**Proteome of sham-irradiated human HCC44 lung adenocarcinoma cells at 0 h (rows 1–229 of 8273)**

HCC44 is a human lung adenocarcinoma cell line that the study treats as ATM-proficient, meaning it has a working ATM kinase to signal DNA double-strand breaks. These cells served as sham-treated (0 Gy) controls in an irradiation time course and were harvested right away. Whole-cell lysates were digested and measured by label-free data-independent acquisition mass spectrometry.

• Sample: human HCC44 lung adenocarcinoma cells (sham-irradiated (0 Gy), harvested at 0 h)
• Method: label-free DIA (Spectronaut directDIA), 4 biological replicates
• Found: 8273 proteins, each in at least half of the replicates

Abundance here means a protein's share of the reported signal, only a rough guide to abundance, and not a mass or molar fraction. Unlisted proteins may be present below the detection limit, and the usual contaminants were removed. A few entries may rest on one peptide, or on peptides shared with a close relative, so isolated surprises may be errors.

GAPDH (Glyceraldehyde-3-phosphate dehydrogenase) [P04406]: 2.1%; ACTB (Actin, cytoplasmic 1) [P60709]: 1.8%; ATP5F1A (ATP synthase F(1) complex subunit alpha, mitochondrial) [P25705]: 1.1%; SLC25A4 (ADP/ATP translocase 1) [P12235]: 1%; HSPD1 (60 kDa heat shock protein, mitochondrial) [P10809]: 0.99%; ALDOA (Fructose-bisphosphate aldolase A) [P04075]: 0.85%; PRDX1 (Peroxiredoxin-1) [Q06830]: 0.82%; HSPA5 (Endoplasmic reticulum chaperone BiP) [P11021]: 0.68%; ANXA2 (Annexin A2) [P07355]: 0.57%; RPS4X (Small ribosomal subunit protein eS4, X isoform) [P62701]: 0.52%; KRT19 (Keratin, type I cytoskeletal 19) [P08727]: 0.52%; MDH2 (Malate dehydrogenase, mitochondrial) [P40926]: 0.43%; ATP5F1B (ATP synthase F(1) complex subunit beta, mitochondrial) [P06576]: 0.42%; RPS9 (Small ribosomal subunit protein uS4) [P46781]: 0.42%; SLC25A5 (ADP/ATP translocase 2) [P05141]: 0.39%; RPS3A (Small ribosomal subunit protein eS1) [P61247]: 0.39%; PPIB (Peptidyl-prolyl cis-trans isomerase B) [P23284]: 0.39%; PDIA3 (Protein disulfide-isomerase A3) [P30101]: 0.39%; KRT8 (Keratin, type II cytoskeletal 8) [P05787]: 0.38%; RDX (Radixin) [P35241]: 0.37%; HSPA8 (Heat shock cognate 71 kDa protein) [P11142]: 0.37%; KRT18 (Keratin, type I cytoskeletal 18) [P05783]: 0.37%; RPL13 (Large ribosomal subunit protein eL13) [P26373]: 0.36%; S100A11 (Protein S100-A11) [P31949]: 0.35%; VIM (Vimentin) [P08670]: 0.35%; HSPA9 (Stress-70 protein, mitochondrial) [P38646]: 0.33%; EEF1A1 (Elongation factor 1-alpha 1) [P68104]: 0.33%.
RPS16 (Small ribosomal subunit protein uS9) [P62249]: 0.33%; RPS13 (Small ribosomal subunit protein uS15) [P62277]: 0.32%; LRPPRC (Leucine-rich PPR motif-containing protein, mitochondrial) [P42704]: 0.32%; MYL6 (Myosin light polypeptide 6) [P60660]: 0.31%; RPL12 (Large ribosomal subunit protein uL11) [P30050]: 0.31%; RPL4 (Large ribosomal subunit protein uL4) [P36578]: 0.31%; RPS3 (Small ribosomal subunit protein uS3) [P23396]: 0.31%; HSPE1 (10 kDa heat shock protein, mitochondrial) [P61604]: 0.3%; MYH9 (Myosin-9) [P35579]: 0.3%; PHB2 (Prohibitin-2) [Q99623]: 0.3%; LDHA (L-lactate dehydrogenase A chain) [P00338]: 0.29%; VDAC2 (Non-selective voltage-gated ion channel VDAC2) [P45880]: 0.29%; EEF2 (Elongation factor 2) [P13639]: 0.29%; HSP90B1 (Endoplasmin) [P14625]: 0.29%; RPL8 (Large ribosomal subunit protein uL2) [P62917]: 0.28%; P4HB (Protein disulfide-isomerase) [P07237]: 0.28%; PDIA6 (Protein disulfide-isomerase A6) [Q15084]: 0.28%; ANXA1 (Annexin A1) [P04083]: 0.27%; TUFM (Elongation factor Tu, mitochondrial) [P49411]: 0.26%; CS (Citrate synthase, mitochondrial) [O75390]: 0.26%; EFTUD2 (116 kDa U5 small nuclear ribonucleoprotein component) [Q15029]: 0.26%; SHMT2 (Serine hydroxymethyltransferase, mitochondrial) [P34897]: 0.26%; TXNDC5 (Thioredoxin domain-containing protein 5) [Q8NBS9]: 0.25%; RPL14 (Large ribosomal subunit protein eL14) [P50914]: 0.25%; RPS14 (Small ribosomal subunit protein uS11) [P62263]: 0.25%; RPL23 (Large ribosomal subunit protein uL14) [P62829]: 0.25%; FLNA (Filamin-A) [P21333]: 0.25%.
RPL10A (Large ribosomal subunit protein uL1) [P62906]: 0.24%; RPL23A (Large ribosomal subunit protein uL23) [P62750]: 0.24%; BSG (Basigin) [P35613]: 0.23%; AHNAK (Neuroblast differentiation-associated protein AHNAK) [Q09666]: 0.23%; SDHA (Succinate dehydrogenase [ubiquinone] flavoprotein subunit, mitochondrial) [P31040]: 0.23%; RPL13A (Large ribosomal subunit protein uL13) [P40429]: 0.23%; ITGB1 (Integrin beta-1) [P05556]: 0.23%; RPL18 (Large ribosomal subunit protein eL18) [Q07020]: 0.23%; RPL7 (Large ribosomal subunit protein uL30) [P18124]: 0.23%; COX4I1 (Cytochrome c oxidase subunit 4 isoform 1, mitochondrial) [P13073]: 0.22%; RPL7A (Large ribosomal subunit protein eL8) [P62424]: 0.22%; RAB7A (Ras-related protein Rab-7a) [P51149]: 0.22%; RPL22 (Large ribosomal subunit protein eL22) [P35268]: 0.21%; CD44 (CD44 antigen) [P16070]: 0.21%; ATP1A1 (Sodium/potassium-transporting ATPase subunit alpha-1) [P05023]: 0.21%; RPS19 (Small ribosomal subunit protein eS19) [P39019]: 0.21%; EEF1G (Elongation factor 1-gamma) [P26641]: 0.21%; RPS12 (Small ribosomal subunit protein eS12) [P25398]: 0.21%; H4C1 (Histone H4) [P62805]: 0.2%; CALR (Calreticulin) [P27797]: 0.2%; KHSRP (Far upstream element-binding protein 2) [Q92945]: 0.2%; RPS2 (Small ribosomal subunit protein uS5) [P15880]: 0.2%; VAPA (Vesicle-associated membrane protein-associated protein A) [Q9P0L0]: 0.2%; PLP2 (Proteolipid protein 2) [Q04941]: 0.2%; PA2G4 (Proliferation-associated protein 2G4) [Q9UQ80]: 0.2%; TUBB4B (Tubulin beta-4B chain) [P68371]: 0.19%; PRDX3 (Thioredoxin-dependent peroxide reductase, mitochondrial) [P30048]: 0.19%.
RPL26 (Large ribosomal subunit protein uL24) [P61254]: 0.19%; RPS8 (Small ribosomal subunit protein eS8) [P62241]: 0.19%; RPLP2 (Large ribosomal subunit protein P2) [P05387]: 0.19%; H2BC12/H2BC5/H2BC4/… (Histone H2B type 1-K) [O60814]: 0.18%; RPS25 (Small ribosomal subunit protein eS25) [P62851]: 0.18%; PPIF (Peptidyl-prolyl cis-trans isomerase F, mitochondrial) [P30405]: 0.18%; PHB1 (Prohibitin 1) [P35232]: 0.18%; RPS18 (Small ribosomal subunit protein uS13) [P62269]: 0.18%; RPS21 (Small ribosomal subunit protein eS21) [P63220]: 0.18%; RPS15A (Small ribosomal subunit protein uS8) [P62244]: 0.18%; RPS11 (Small ribosomal subunit protein uS17) [P62280]: 0.18%; RPSA (Small ribosomal subunit protein uS2) [P08865]: 0.18%; NCL (Nucleolin) [P19338]: 0.18%; CALU (Calumenin) [O43852]: 0.18%; TFRC (Transferrin receptor protein 1) [P02786]: 0.17%; GOT2 (Aspartate aminotransferase, mitochondrial) [P00505]: 0.17%; EZR (Ezrin) [P15311]: 0.17%; RPL10 (Large ribosomal subunit protein uL16) [P27635]: 0.17%; RAP1B (Ras-related protein Rap-1b) [P61224]: 0.17%; PABPC1 (Polyadenylate-binding protein 1) [P11940]: 0.17%; 51 (Pancreatic trypsin inhibitor): 0.17%; HADHB (Trifunctional enzyme subunit beta, mitochondrial) [P55084]: 0.17%; ETFB (Electron transfer flavoprotein subunit beta) [P38117]: 0.17%; HNRNPU (Heterogeneous nuclear ribonucleoprotein U) [Q00839]: 0.16%; RPL28 (Large ribosomal subunit protein eL28) [P46779]: 0.16%; RPL24 (Large ribosomal subunit protein eL24) [P83731]: 0.16%; CANX (Calnexin) [P27824]: 0.16%.
GANAB (Neutral alpha-glucosidase AB) [Q14697]: 0.16%; TMEM33 (Transmembrane protein 33) [P57088]: 0.16%; RPL19 (Large ribosomal subunit protein eL19) [P84098]: 0.16%; LMNA (Prelamin-A/C) [P02545]: 0.16%; VDAC1 (Non-selective voltage-gated ion channel VDAC1) [P21796]: 0.16%; SLC3A2 (Amino acid transporter heavy chain SLC3A2) [P08195]: 0.16%; SND1 (Staphylococcal nuclease domain-containing protein 1) [Q7KZF4]: 0.16%; ATAD3A (ATPase family AAA domain-containing protein 3A) [Q9NVI7]: 0.16%; ENO1 (Alpha-enolase) [P06733]: 0.16%; ACTG2 (Actin, gamma-enteric smooth muscle) [P63267]: 0.16%; RAC1 (Ras-related C3 botulinum toxin substrate 1) [P63000]: 0.16%; MSN (Moesin) [A0A8V8TKR9]: 0.15%; RPL3 (Large ribosomal subunit protein uL3) [P39023]: 0.15%; LRRC59 (Leucine-rich repeat-containing protein 59) [Q96AG4]: 0.15%; RPN1 (Dolichyl-diphosphooligosaccharide--protein glycosyltransferase subunit 1) [P04843]: 0.15%; GNB2 (Guanine nucleotide-binding protein G(I)/G(S)/G(T) subunit beta-2) [P62879]: 0.15%; H1-4 (Histone H1.4) [P10412]: 0.15%; HSP90AA1 (Heat shock protein HSP 90-alpha) [P07900]: 0.15%; RPS28 (Small ribosomal subunit protein eS28) [P62857]: 0.15%; PGD (6-phosphogluconate dehydrogenase, decarboxylating) [P52209]: 0.15%; RPL6 (Large ribosomal subunit protein eL6) [Q02878]: 0.15%; RPL30 (Large ribosomal subunit protein eL30) [P62888]: 0.15%; RPL31 (Large ribosomal subunit protein eL31) [P62899]: 0.15%; FUBP1 (Far upstream element-binding protein 1) [Q96AE4]: 0.14%; RAN (GTP-binding nuclear protein Ran) [P62826]: 0.14%; ATP5F1C (ATP synthase F(1) complex subunit gamma, mitochondrial) [P36542]: 0.14%; DDX5 (Probable ATP-dependent RNA helicase DDX5) [P17844]: 0.14%.
SSBP1 (Single-stranded DNA-binding protein, mitochondrial) [Q04837]: 0.14%; HNRNPM (Heterogeneous nuclear ribonucleoprotein M) [P52272]: 0.14%; LGALS3 (Galectin-3) [P17931]: 0.14%; RPLP0 (Large ribosomal subunit protein uL10) [P05388]: 0.14%; HSP90AB1 (Heat shock protein HSP 90-beta) [P08238]: 0.14%; RPS5 (Small ribosomal subunit protein uS7) [P46782]: 0.13%; PCBP2 (Poly(rC)-binding protein 2) [Q15366]: 0.13%; HYOU1 (Hypoxia up-regulated protein 1) [Q9Y4L1]: 0.13%; SLC25A3 (Solute carrier family 25 member 3) [Q00325]: 0.13%; PGRMC1 (Membrane-associated progesterone receptor component 1) [O00264]: 0.13%; SLC16A3 (Monocarboxylate transporter 4) [O15427]: 0.13%; DDOST (Dolichyl-diphosphooligosaccharide--protein glycosyltransferase 48 kDa subunit) [P39656]: 0.13%; HNRNPK (Heterogeneous nuclear ribonucleoprotein K) [P61978]: 0.13%; HNRNPA2B1 (Heterogeneous nuclear ribonucleoproteins A2/B1) [P22626]: 0.13%; PCBP1 (Poly(rC)-binding protein 1) [Q15365]: 0.13%; NONO (Non-POU domain-containing octamer-binding protein) [Q15233]: 0.13%; RPL34 (Large ribosomal subunit protein eL34) [P49207]: 0.12%; DLST (Dihydrolipoyllysine-residue succinyltransferase component of 2-oxoglutarate dehydrogenase complex, mitochondrial) [P36957]: 0.12%; ATP2A2 (Sarcoplasmic/endoplasmic reticulum calcium ATPase 2) [P16615]: 0.12%; RACK1 (Small ribosomal subunit protein RACK1) [P63244]: 0.12%; NPM1 (Nucleophosmin) [P06748]: 0.12%; GLUD1 (Glutamate dehydrogenase 1, mitochondrial) [P00367]: 0.12%; TMX1 (Thioredoxin-related transmembrane protein 1) [Q9H3N1]: 0.12%; RPL18A (Large ribosomal subunit protein eL20) [Q02543]: 0.12%; ACTBL2 (Beta-actin-like protein 2) [Q562R1]: 0.12%; COX5A (Cytochrome c oxidase subunit 5A, mitochondrial) [P20674]: 0.12%; STT3A (Dolichyl-diphosphooligosaccharide--protein glycosyltransferase subunit STT3A) [P46977]: 0.12%.
PKM (Pyruvate kinase PKM) [P14618]: 0.12%; SLC1A5 (Neutral amino acid transporter B(0)) [Q15758]: 0.11%; EEF1D (Elongation factor 1-delta) [P29692]: 0.11%; XRCC6 (X-ray repair cross-complementing protein 6) [P12956]: 0.11%; PDIA4 (Protein disulfide-isomerase A4) [P13667]: 0.11%; ATP5PD (ATP synthase peripheral stalk subunit d, mitochondrial) [O75947]: 0.11%; RAB5C (Ras-related protein Rab-5C) [P51148]: 0.11%; FUBP3 (Far upstream element-binding protein 3) [Q96I24]: 0.11%; RPL9 (Large ribosomal subunit protein uL6) [P32969]: 0.11%; PRKDC (DNA-dependent protein kinase catalytic subunit) [P78527]: 0.11%; CTSD (Cathepsin D) [P07339]: 0.11%; SFPQ (Splicing factor, proline- and glutamine-rich) [P23246]: 0.11%; FAU (Ubiquitin-like FUBI-ribosomal protein eS30 fusion protein) [P62861]: 0.11%; CCT4 (T-complex protein 1 subunit delta) [P50991]: 0.1%; DLD (Dihydrolipoyl dehydrogenase, mitochondrial) [P09622]: 0.1%; RPS20 (Small ribosomal subunit protein uS10) [P60866]: 0.1%; HADHA (Trifunctional enzyme subunit alpha, mitochondrial) [P40939]: 0.1%; HNRNPC (Heterogeneous nuclear ribonucleoprotein C) [B4DY08]: 0.1%; RPL38 (Large ribosomal subunit protein eL38) [P63173]: 0.1%; TAGLN2 (Transgelin-2) [P37802]: 0.1%; RPL35A (Large ribosomal subunit protein eL33) [P18077]: 0.1%; EIF4A1 (Eukaryotic initiation factor 4A-I) [P60842]: 0.1%; SRSF3 (Serine/arginine-rich splicing factor 3) [P84103]: 0.1%; ACADVL (Very long-chain specific acyl-CoA dehydrogenase, mitochondrial) [P49748]: 0.099%; SEC61A1 (Protein transport protein Sec61 subunit alpha isoform 1) [P61619]: 0.099%; MTHFD1 (C-1-tetrahydrofolate synthase, cytoplasmic) [P11586]: 0.099%; SLIRP (SRA stem-loop-interacting RNA-binding protein, mitochondrial) [Q9GZT3]: 0.099%.
HK1 (Hexokinase-1) [P19367]: 0.099%; ILF3 (Interleukin enhancer-binding factor 3) [Q12906]: 0.099%; KHDRBS1 (KH domain-containing, RNA-binding, signal transduction-associated protein 1) [Q07666]: 0.098%; ITGA2 (Integrin alpha-2) [P17301]: 0.097%; LGALS1 (Galectin-1) [P09382]: 0.097%; RPL17 (Large ribosomal subunit protein uL22) [P18621]: 0.096%; RPS6 (Small ribosomal subunit protein eS6) [P62753]: 0.096%; COX5B (Cytochrome c oxidase subunit 5B, mitochondrial) [P10606]: 0.095%; PFN1 (Profilin-1) [P07737]: 0.095%; EIF4A3 (Eukaryotic initiation factor 4A-III) [P38919]: 0.094%; CCT7 (T-complex protein 1 subunit eta) [Q99832]: 0.094%; LAMP1 (Lysosome-associated membrane glycoprotein 1) [P11279]: 0.093%; ILF2 (Interleukin enhancer-binding factor 2) [Q12905]: 0.093%; ATP5PO (ATP synthase peripheral stalk subunit OSCP, mitochondrial) [P48047]: 0.092%; NME2 (Nucleoside diphosphate kinase B) [P22392]: 0.092%; SEC61B (Protein transport protein Sec61 subunit beta) [P60468]: 0.091%; PTGES (Prostaglandin E synthase) [O14684]: 0.091%; MTHFD2 (Bifunctional methylenetetrahydrofolate dehydrogenase/cyclohydrolase, mitochondrial) [P13995]: 0.091%; ABCB6 (ATP-binding cassette sub-family B member 6) [Q9NP58]: 0.09%; CKAP4 (Cytoskeleton-associated protein 4) [Q07065]: 0.089%; TRAP1 (Heat shock protein 75 kDa, mitochondrial) [Q12931]: 0.089%; SLC7A6 (Y+L amino acid transporter 2) [Q92536]: 0.089%; RPL5 (Large ribosomal subunit protein uL18) [P46777]: 0.089%; RCN1 (Reticulocalbin-1) [Q15293]: 0.089%; SPTAN1 (Spectrin alpha chain, non-erythrocytic 1) [Q13813]: 0.088%; CNN2 (Calponin-2) [Q99439]: 0.088%; BCAP31 (B-cell receptor-associated protein 31) [P51572]: 0.087%.
ENO2 (Gamma-enolase) [P09104]: 0.087%; APOE (Apolipoprotein E) [P02649]: 0.087%; PRKCSH (Glucosidase 2 subunit beta) [K7ELL7]: 0.085%; TXN (Thioredoxin) [P10599]: 0.084%; ARPC4 (Actin-related protein 2/3 complex subunit 4) [P59998]: 0.084%; PNPT1 (Polyribonucleotide nucleotidyltransferase 1, mitochondrial) [Q8TCS8]: 0.084%; CCT2 (T-complex protein 1 subunit beta) [P78371]: 0.084%; RPN2 (Dolichyl-diphosphooligosaccharide--protein glycosyltransferase subunit 2) [A0A994J5J1]: 0.084%; CCT5 (T-complex protein 1 subunit epsilon) [P48643]: 0.083%; PARK7 (Parkinson disease protein 7) [Q99497]: 0.081%; RPL36 (Large ribosomal subunit protein eL36) [Q9Y3U8]: 0.081%; CYCS (Cytochrome c) [P99999]: 0.081%; RRBP1 (Ribosome-binding protein 1) [Q9P2E9]: 0.081%.

Along with glycolytic enzymes, actin and mitochondrial chaperones, many ribosomal proteins and ER folding enzymes (PDIA3, P4HB, PDIA6, HSPA5) rank high. The epithelial keratins KRT8, KRT18 and KRT19 appear near the top together with vimentin.